# RWD domain-containing protein 1 (rwdd1), Danio rerio [F1Q5G7]

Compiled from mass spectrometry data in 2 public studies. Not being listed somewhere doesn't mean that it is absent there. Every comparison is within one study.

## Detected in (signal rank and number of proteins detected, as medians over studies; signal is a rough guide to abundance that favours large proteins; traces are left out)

- PAC2 cells | #2600 of 6400 (1 study)
- larval trunk | #3800 of 5700 (1 study)

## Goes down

- day 14 (stationary phase) vs day 8 (exponential phase) [zebrafish PAC2 embryonic cell line cultured cells]: 3.3-fold (n=4)